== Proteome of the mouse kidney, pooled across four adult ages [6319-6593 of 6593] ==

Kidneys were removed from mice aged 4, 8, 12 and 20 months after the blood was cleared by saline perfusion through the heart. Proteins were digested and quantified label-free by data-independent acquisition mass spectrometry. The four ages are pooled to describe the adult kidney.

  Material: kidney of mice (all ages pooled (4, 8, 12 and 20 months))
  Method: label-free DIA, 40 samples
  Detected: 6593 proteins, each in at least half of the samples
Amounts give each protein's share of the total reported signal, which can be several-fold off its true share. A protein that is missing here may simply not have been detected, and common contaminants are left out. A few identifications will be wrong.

rank	gene	description	amount (ppm)	found in
6319	Wdr3	WD repeat-containing protein 3	0.81	29/40
6320	Herc2	E3 ubiquitin-protein ligase HERC2	0.8	37/40
6321	Sergef	Secretion-regulating guanine nucleotide exchange factor	0.8	40/40
6322	Cyp2j7	Cytochrome P450, family 2, subfamily j, polypeptide 7	0.8	23/40
6323	Tcof1	Treacle protein	0.8	32/40
6324	Vldlr	Very low-density lipoprotein receptor	0.79	36/40
6325	Pstpip2	Proline-serine-threonine phosphatase-interacting protein 2	0.79	38/40
6326	Slc39a14	Metal cation symporter ZIP14	0.79	37/40
6327	Ebag9	Receptor-binding cancer antigen expressed on SiSo cells	0.79	40/40
6328	Ap4b1	AP-4 complex subunit beta-1	0.79	38/40
6329	Rasa4	Ras GTPase-activating protein 4	0.79	25/40
6330	Mau2	MAU2 chromatid cohesion factor homolog	0.79	39/40
6331	Cpn1	Carboxypeptidase N catalytic chain	0.79	24/40
6332	Coch	Cochlin	0.78	37/40
6333	Focad	Focadhesin	0.78	36/40
6334	Npr2	Atrial natriuretic peptide receptor 2	0.78	32/40
6335	Tbl1xr1	F-box-like/WD repeat-containing protein TBL1XR1	0.78	40/40
6336	Hdac3	Histone deacetylase 3	0.78	34/40
6337	Pop1	Processing of 1, ribonuclease P/MRP family, (S. cerevisiae)	0.78	40/40
6338	Ddx20	Probable ATP-dependent RNA helicase DDX20	0.78	37/40
6339	Ly6d	Lymphocyte antigen 6D	0.77	32/40
6340	Nme4	Nucleoside diphosphate kinase, mitochondrial	0.77	37/40
6341	Map2k7	Dual specificity mitogen-activated protein kinase kinase 7	0.77	33/40
6342	Dock4	Dedicator of cytokinesis protein 4	0.77	39/40
6343	Akap6	A kinase (PRKA) anchor protein 6	0.77	39/40
6344	Ncf1	Neutrophil cytosol factor 1	0.76	25/40
6345	Pir	Pirin	0.76	40/40
6346	Vezt	Vezatin	0.76	40/40
6347	Eloa	Elongin-A	0.76	39/40
6348	Cux1	Homeobox protein cut-like 1	0.76	39/40
6349	Shprh	E3 ubiquitin-protein ligase SHPRH	0.76	38/40
6350	Ddx59	Probable ATP-dependent RNA helicase DDX59	0.75	39/40
6351	Fsaf1	40S small subunit processome assembly factor 1	0.75	40/40
6352	Dph7	Diphthine methyltransferase	0.75	34/40
6353	Gle1	mRNA export factor GLE1	0.74	32/40
6354	Wdfy2	WD repeat and FYVE domain-containing protein 2	0.74	40/40
6355	Setd2	Histone-lysine N-methyltransferase SETD2	0.74	40/40
6356	Ehmt1	Histone-lysine N-methyltransferase EHMT1	0.73	39/40
6357	Fgfr3	Fibroblast growth factor receptor 3	0.73	38/40
6358	Champ1	Chromosome alignment-maintaining phosphoprotein 1	0.73	40/40
6359	Itga9	Integrin alpha-9	0.72	40/40
6360	Pwp2	Periodic tryptophan protein 2 homolog	0.71	37/40
6361	Fgd5	FYVE, RhoGEF and PH domain-containing protein 5	0.71	28/40
6362	Bcl2l2	Bcl-2-like protein 2	0.7	35/40
6363	Rsrc2	Arginine/serine-rich coiled-coil protein 2	0.7	39/40
6364	Hmg20a	High mobility group protein 20A	0.7	38/40
6365	Usp6nl	USP6 N-terminal-like protein	0.7	40/40
6366	Msto1	Protein misato homolog 1	0.7	30/40
6367	Prkcq	Protein kinase C theta type	0.7	34/40
6368	Cep131	Centrosomal protein of 131 kDa	0.7	38/40
6369	Agpat4	1-acyl-sn-glycerol-3-phosphate acyltransferase delta	0.7	24/40
6370	Inpp5d	Phosphatidylinositol 3,4,5-trisphosphate 5-phosphatase 1	0.7	35/40
6371	Srfbp1	Serum response factor-binding protein 1	0.69	37/40
6372	Arhgap6	Rho GTPase-activating protein 6	0.69	39/40
6373	Tmem209	Transmembrane protein 209	0.69	40/40
6374	Ift122	Intraflagellar transport protein 122 homolog	0.69	39/40
6375	Pclo	Protein piccolo	0.69	38/40
6376	Rspry1	RING finger and SPRY domain-containing protein 1	0.68	40/40
6377	Pyhin1	Pyrin and HIN domain-containing protein 1	0.68	35/40
6378	Myzap	Myocardial zonula adherens protein	0.68	39/40
6379	Tnfaip8l2	Tumor necrosis factor alpha-induced protein 8-like protein 2	0.68	26/40
6380	Fzd4	Frizzled-4	0.68	38/40
6381	Ar	Androgen receptor	0.67	39/40
6382	Zfyve9	Zinc finger FYVE domain-containing protein	0.67	39/40
6383	Rasal2	RAS protein activator-like 2	0.67	39/40
6384	Zbp1	Z-DNA-binding protein 1	0.67	23/40
6385	Mon1b	Vacuolar fusion protein MON1 homolog B	0.67	32/40
6386	Itgb4	Integrin beta-4	0.67	38/40
6387	Pou3f3/Pou3f4	POU domain, class 3, transcription factor 3	0.67	35/40
6388	Gba2	Non-lysosomal glucosylceramidase	0.67	40/40
6389	Hif1an	Hypoxia-inducible factor 1-alpha inhibitor	0.66	36/40
6390	P01878	Ig alpha chain C region	0.66	29/40
6391	Sting1	Stimulator of interferon genes protein	0.65	37/40
6392	Arl6ip4	ADP-ribosylation factor-like protein 6-interacting protein 4	0.64	37/40
6393	Tlk1	Serine/threonine-protein kinase tousled-like 1	0.64	37/40
6394	Dolk	Dolichol kinase	0.64	40/40
6395	Pi16	Peptidase inhibitor 16	0.64	27/40
6396	Ighv1-52	Immunoglobulin heavy variable 1-52	0.64	22/40
6397	Gna15	Guanine nucleotide-binding protein subunit alpha-15	0.63	23/40
6398	Asf1a	Histone chaperone ASF1A	0.63	40/40
6399	Mgrn1	E3 ubiquitin-protein ligase MGRN1	0.63	36/40
6400	Trafd1	TRAF-type zinc finger domain-containing protein 1	0.62	37/40
6401	Xxylt1	Xyloside xylosyltransferase 1	0.62	28/40
6402	Bloc1s2	Biogenesis of lysosome-related organelles complex 1 subunit 2	0.61	38/40
6403	Nol11	Nucleolar protein 11	0.61	39/40
6404	Gtpbp6	Putative GTP-binding protein 6	0.61	38/40
6405	Map1lc3a	Microtubule-associated protein 1 light chain 3 alpha	0.61	32/40
6406	Cend1	Cell cycle exit and neuronal differentiation protein 1	0.61	36/40
6407	Lztr1	Leucine-zipper-like transcriptional regulator 1	0.61	40/40
6408	Sema4a	Semaphorin-4A	0.61	27/40
6409	Flywch1	FLYWCH-type zinc finger-containing protein 1	0.6	36/40
6410	Rbm4	RNA-binding protein 4	0.6	39/40
6411	Acd	Adrenocortical dysplasia protein	0.6	40/40
6412	Ikbip	Inhibitor of nuclear factor kappa-B kinase-interacting protein	0.59	37/40
6413	Dhx32	Putative pre-mRNA-splicing factor ATP-dependent RNA helicase DHX32	0.59	40/40
6414	Igf2bp1	Insulin-like growth factor 2 mRNA-binding protein 1	0.59	21/40
6415	Cd302	CD302 antigen	0.59	34/40
6416	Gimap1	GTPase IMAP family member 1	0.58	29/40
6417	Gstm6	Glutathione S-transferase Mu 6	0.58	39/40
6418	Rrp8	Ribosomal RNA-processing protein 8	0.58	31/40
6419	Dffa	DNA fragmentation factor subunit alpha	0.58	34/40
6420	Chd3	DNA helicase	0.58	28/40
6421	Lyrm9	LYR motif-containing protein 9	0.58	34/40
6422	Mettl1	tRNA (guanine-N(7)-)-methyltransferase	0.57	31/40
6423	Rgl2	Ral guanine nucleotide dissociation stimulator-like 2	0.57	35/40
6424	Gemin4	Gem (Nuclear organelle) associated protein 4	0.57	37/40
6425	Trappc6a	Trafficking protein particle complex subunit 6A	0.57	34/40
6426	Pgm2l1	Glucose 1,6-bisphosphate synthase	0.57	32/40
6427	Dph6	Diphthine--ammonia ligase	0.57	33/40
6428	Ythdc1	YTH domain-containing protein 1	0.56	36/40
6429	Usp20	Ubiquitin carboxyl-terminal hydrolase 20	0.56	32/40
6430	Apbb1ip	Amyloid beta A4 precursor protein-binding family B member 1-interacting protein	0.56	34/40
6431	Wfdc2	WAP four-disulfide core domain protein 2	0.55	38/40
6432	Mindy2	Ubiquitin carboxyl-terminal hydrolase MINDY-2	0.55	21/40
6433	C1s1	Complement C1s-1 subcomponent	0.55	37/40
6434	Xpr1	Solute carrier family 53 member 1	0.55	34/40
6435	Usp33	Ubiquitin carboxyl-terminal hydrolase 33	0.55	33/40
6436	Lrch3	DISP complex protein LRCH3	0.54	32/40
6437	Cttnbp2nl	CTTNBP2 N-terminal-like protein	0.54	40/40
6438	Ptprm	Receptor-type tyrosine-protein phosphatase mu	0.54	35/40
6439	Ash2l	Set1/Ash2 histone methyltransferase complex subunit ASH2	0.54	39/40
6440	Saa1	Serum amyloid A-1 protein	0.53	22/40
6441	Znf771	Zinc finger protein 771	0.53	29/40
6442	Mcm6	DNA replication licensing factor MCM6	0.53	26/40
6443	Ehbp1l1	EH domain-binding protein 1-like protein 1	0.53	34/40
6444	Fbxl4	F-box/LRR-repeat protein 4	0.53	40/40
6445	Zbtb7a	Zinc finger and BTB domain-containing protein 7A	0.53	34/40
6446	Pld2	Phospholipase D2	0.52	37/40
6447	Cds1	Phosphatidate cytidylyltransferase 1	0.52	38/40
6448	Desi1	Desumoylating isopeptidase 1	0.51	38/40
6449	Anapc2	Anaphase-promoting complex subunit 2	0.5	34/40
6450	Sec14l1	SEC14-like protein 1	0.5	28/40
6451	Lrrc41	Leucine-rich repeat-containing protein 41	0.5	37/40
6452	Prmt3	Protein arginine N-methyltransferase 3	0.49	39/40
6453	Ank1	Ankyrin-1	0.49	23/40
6454	Ip6k1	Inositol hexakisphosphate kinase 1	0.49	37/40
6455	Nudt10/Nudt11	Diphosphoinositol polyphosphate phosphohydrolase 3-alpha	0.48	33/40
6456	Polr2d	DNA-directed RNA polymerase II subunit RPB4	0.48	37/40
6457	Sik2	Serine/threonine-protein kinase SIK2	0.48	38/40
6458	Coil	Coilin	0.48	33/40
6459	Nos1ap	Carboxyl-terminal PDZ ligand of neuronal nitric oxide synthase protein	0.48	37/40
6460	Parp10	Protein mono-ADP-ribosyltransferase PARP10	0.48	35/40
6461	Fbxo42	F-box only protein 42	0.47	28/40
6462	Ctu1	Cytoplasmic tRNA 2-thiolation protein 1	0.47	27/40
6463	Pno1	RNA-binding protein PNO1	0.47	29/40
6464	Adck2	Uncharacterized aarF domain-containing protein kinase 2	0.46	37/40
6465	Reck	Reversion-inducing cysteine-rich protein with Kazal motifs	0.46	39/40
6466	Sipa1l3	Signal-induced proliferation-associated 1-like protein 3	0.46	36/40
6467	Rgl1	Ral guanine nucleotide dissociation stimulator-like 1	0.46	38/40
6468	Zkscan1	Zinc finger protein with KRAB and SCAN domains 1	0.46	25/40
6469	Pglyrp2	N-acetylmuramoyl-L-alanine amidase	0.46	20/40
6470	Rbpj	Recombining binding protein suppressor of hairless	0.46	31/40
6471	Sh3bp4	SH3 domain-binding protein 4	0.46	39/40
6472	Ighv8-8	Immunoglobulin heavy variable 8-8	0.45	26/40
6473	Cnep1r1	Nuclear envelope phosphatase-regulatory subunit 1	0.45	40/40
6474	Pias2	E3 SUMO-protein ligase PIAS2	0.45	28/40
6475	Mkln1	Muskelin	0.45	32/40
6476	Eeig1	Early estrogen-induced gene 1 protein	0.45	38/40
6477	Taf5	Transcription initiation factor TFIID subunit 5	0.45	39/40
6478	Cbfb	Core-binding factor subunit beta	0.44	37/40
6479	Scarf1	Scavenger receptor class F member 1	0.43	38/40
6480	Serpine2	Glia-derived nexin	0.43	33/40
6481	Dus2	tRNA-dihydrouridine(20) synthase [NAD(P)+]-like	0.43	31/40
6482	Dis3l	DIS3-like exonuclease 1	0.43	36/40
6483	Hmgn3	High mobility group nucleosome-binding domain-containing protein 3	0.42	37/40
6484	Epha1	Ephrin type-A receptor 1	0.42	33/40
6485	Spata13	Spermatogenesis-associated protein 13	0.42	29/40
6486	Atg2a	Autophagy-related protein 2 homolog A	0.42	35/40
6487	Terf2ip	Telomeric repeat-binding factor 2-interacting protein 1	0.42	40/40
6488	Zc3h14	Zinc finger CCCH domain-containing protein 14	0.41	37/40
6489	Ephb2	Ephrin type-B receptor 2	0.41	39/40
6490	Mtmr11	Myotubularin-related protein 11	0.41	38/40
6491	Ttyh3	Protein tweety homolog 3	0.41	35/40
6492	Mterf3	Transcription termination factor 3, mitochondrial	0.4	33/40
6493	Th	Tyrosine 3-monooxygenase	0.4	30/40
6494	Dnajc17	DnaJ homolog subfamily C member 17	0.4	40/40
6495	Fbxw9	F-box and WD-40 domain protein 9	0.4	29/40
6496	Smg9	Nonsense-mediated mRNA decay factor SMG9	0.4	40/40
6497	Inf2	Inverted formin-2	0.4	35/40
6498	Pear1	Platelet endothelial aggregation receptor 1	0.39	39/40
6499	Mcm2	DNA replication licensing factor MCM2	0.39	23/40
6500	Arhgap25	Rho GTPase-activating protein 25	0.39	24/40
6501	Ints14	Integrator complex subunit 14	0.39	38/40
6502	Wdfy4	WD repeat- and FYVE domain-containing protein 4	0.38	34/40
6503	Itga2	Integrin alpha-2	0.37	21/40
6504	Tmem208	Transmembrane protein 208	0.37	29/40
6505	Yaf2	YY1-associated factor 2	0.37	38/40
6506	Arhgap45	Rho GTPase-activating protein 45	0.37	35/40
6507	Srpk2	SRSF protein kinase 2	0.37	38/40
6508	Lyst	Lysosomal-trafficking regulator	0.36	34/40
6509	Pomgnt1	Protein O-linked-mannose beta-1,2-N-acetylglucosaminyltransferase 1	0.36	36/40
6510	P2rx7	P2X purinoceptor 7	0.35	35/40
6511	Upk1b	Uroplakin-1b	0.35	22/40
6512	Sike1	Suppressor of IKBKE 1	0.35	36/40
6513	Patl1	Protein PAT1 homolog 1	0.35	36/40
6514	Nfya	Nuclear transcription factor Y subunit alpha	0.35	37/40
6515	Rpain	RPA-interacting protein	0.35	38/40
6516	Lzts3	Leucine zipper putative tumor suppressor 3	0.34	25/40
6517	Lrsam1	E3 ubiquitin-protein ligase LRSAM1	0.34	38/40
6518	Rpp14	Ribonuclease P protein subunit p14	0.33	34/40
6519	Gtf2a2	Transcription initiation factor IIA subunit 2	0.32	30/40
6520	Camp	Cathelicidin antimicrobial peptide	0.32	33/40
6521	Cript	Cysteine-rich PDZ-binding protein	0.32	33/40
6522	Vps37b	Vacuolar protein sorting-associated protein 37B	0.31	24/40
6523	Fbln2	Fibulin-2	0.31	37/40
6524	Napepld	N-acyl-phosphatidylethanolamine-hydrolyzing phospholipase D	0.31	22/40
6525	Brat1	Integrator complex assembly factor BRAT1	0.31	38/40
6526	Polr3a	DNA-directed RNA polymerase subunit	0.3	25/40
6527	Snx13	Sorting nexin-13	0.3	36/40
6528	Fhod3	FH1/FH2 domain-containing protein 3	0.29	36/40
6529	Lsg1	Large subunit GTPase 1 homolog	0.29	25/40
6530	Nsmaf	Protein FAN	0.29	20/40
6531	Afg2b	ATPase family gene 2 protein homolog B	0.29	24/40
6532	Gtf3c3	General transcription factor IIIC, polypeptide 3	0.29	33/40
6533	Eif1b	Eukaryotic translation initiation factor 1b	0.29	22/40
6534	Dhx40	Probable ATP-dependent RNA helicase DHX40	0.28	32/40
6535	Masp2	Mannan-binding lectin serine protease 2	0.28	26/40
6536	Ushbp1	Harmonin-binding protein USHBP1	0.28	32/40
6537	Wdr73	Integrator complex assembly factor WDR73	0.28	36/40
6538	Heph	Hephaestin	0.28	26/40
6539	Stx17	Syntaxin-17	0.27	21/40
6540	Smn1	Survival motor neuron protein	0.27	24/40
6541	Chka	Choline kinase alpha	0.26	37/40
6542	Ncf4	Neutrophil cytosol factor 4	0.26	28/40
6543	Pglyrp1	Peptidoglycan recognition protein 1	0.26	29/40
6544	Rhoq	Rho-related GTP-binding protein RhoQ	0.26	40/40
6545	Med21	Mediator of RNA polymerase II transcription subunit 21	0.26	21/40
6546	2410002F23Rik	RIKEN cDNA 2410002F23 gene	0.25	33/40
6547	Clock	Circadian locomoter output cycles protein kaput	0.25	30/40
6548	Gpn3	GPN-loop GTPase 3	0.25	33/40
6549	Ror1	Inactive tyrosine-protein kinase transmembrane receptor ROR1	0.25	38/40
6550	Asb13	Ankyrin repeat and SOCS box protein 13	0.25	24/40
6551	Smpdl3b	Acid sphingomyelinase-like phosphodiesterase 3b	0.24	38/40
6552	Plaur	Urokinase plasminogen activator surface receptor	0.24	37/40
6553	COA4	Cytochrome c oxidase assembly factor 4 homolog, mitochondrial	0.23	27/40
6554	Bud23	18S rRNA (guanine-N(7))-methyltransferase	0.23	38/40
6555	Pus7	Pseudouridylate synthase 7 homolog	0.23	35/40
6556	Armcx3	Armadillo repeat-containing X-linked protein 3	0.23	36/40
6557	Stat5a	Signal transducer and activator of transcription 5A	0.23	25/40
6558	Tek	Angiopoietin-1 receptor	0.22	35/40
6559	Smim1	Small integral membrane protein 1	0.21	38/40
6560	Arrb2	Beta-arrestin-2	0.21	35/40
6561	Igkv12-89	Immunoglobulin kappa chain variable 12-89	0.21	22/40
6562	Orc4	Origin recognition complex subunit 4	0.2	24/40
6563	Cyp4f3	Cytochrome P450 4F3	0.2	27/40
6564	Sipa1	Signal-induced proliferation-associated protein 1	0.2	28/40
6565	Rapgef4	Rap guanine nucleotide exchange factor 4	0.2	32/40
6566	Fcer1g	High affinity immunoglobulin epsilon receptor subunit gamma	0.2	22/40
6567	Ccdc9	Coiled-coil domain-containing protein 9	0.2	29/40
6568	Kat8	Histone acetyltransferase KAT8	0.2	26/40
6569	Adgra2	Adhesion G protein-coupled receptor A2	0.19	35/40
6570	Fig4	Polyphosphoinositide phosphatase	0.19	23/40
6571	Ly6g2	Lymphocyte antigen 6 complex, locus G2	0.18	32/40
6572	Gmip	GEM-interacting protein	0.18	32/40
6573	Cd48	CD48 antigen	0.18	29/40
6574	Gbp5	Guanylate-binding protein 5	0.17	24/40
6575	Map4k2	Mitogen-activated protein kinase kinase kinase kinase 2	0.17	34/40
6576	Fcgr4	Low affinity immunoglobulin gamma Fc region receptor III-A	0.17	21/40
6577	Trpm7	Transient receptor potential cation channel subfamily M member 7	0.17	27/40
6578	Crppa	D-ribitol-5-phosphate cytidylyltransferase	0.16	24/40
6579	Dnm1	Dynamin-1	0.15	22/40
6580	Oas1a	2'-5'-oligoadenylate synthase 1A	0.14	21/40
6581	Plcb4	Phospholipase C, beta 4	0.14	28/40
6582	Mcm7	DNA replication licensing factor MCM7	0.13	23/40
6583	Dgke	Diacylglycerol kinase epsilon	0.13	22/40
6584	Med31	Mediator of RNA polymerase II transcription subunit 31	0.13	32/40
6585	Ehmt2	Histone-lysine N-methyltransferase EHMT2	0.13	32/40
6586	Gpr89	Golgi pH regulator	0.11	28/40
6587	Etv6	Transcription factor ETV6	0.11	23/40
6588	Mdn1	Midasin	0.11	28/40
6589	Zdhhc5	Palmitoyltransferase ZDHHC5	0.11	26/40
6590	Cd99l2	CD99 antigen-like protein 2	0.087	27/40
6591	Virma	Protein virilizer homolog	0.084	26/40
6592	Psmg4	Proteasome assembly chaperone 4	0.071	23/40
6593	Bet1l	BET1-like protein	0.056	21/40